# Putative nucleic acid-binding protein (A0A0K8R6V0) in Ixodes ricinus

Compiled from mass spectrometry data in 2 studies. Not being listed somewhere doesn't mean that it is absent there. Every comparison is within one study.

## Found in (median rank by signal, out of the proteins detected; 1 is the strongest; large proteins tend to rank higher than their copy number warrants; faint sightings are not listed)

- eggs  rank 120 of 210 (1 study)
- midgut  rank 610 of 1100 (1 study)

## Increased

- midgut of adult female Ixodes ricinus ticks | 4 days after detachment vs unfed | 2.5-fold (n=3)
- midgut of adult female Ixodes ricinus ticks | 6 days after detachment vs unfed | 2.3-fold (n=3)

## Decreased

- midgut of adult female Ixodes ricinus ticks | 1 day of feeding vs unfed | 2.4-fold (n=3)